## Gallus gallus BF1 Ig-like domain-containing protein

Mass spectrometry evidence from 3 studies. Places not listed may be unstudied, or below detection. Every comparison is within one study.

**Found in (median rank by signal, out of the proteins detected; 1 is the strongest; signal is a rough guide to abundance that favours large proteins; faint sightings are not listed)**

• liver | no. 2100 of 5300 (1 study)
• bursa of Fabricius (Gallus gallus with Reticuloendotheliosis virus) | no. 3200 of 5600 (1 study)

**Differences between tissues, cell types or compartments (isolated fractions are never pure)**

• Gallus gallus embryo cells | migrasomes (collagen) vs cell body | 2.3× higher (n=3)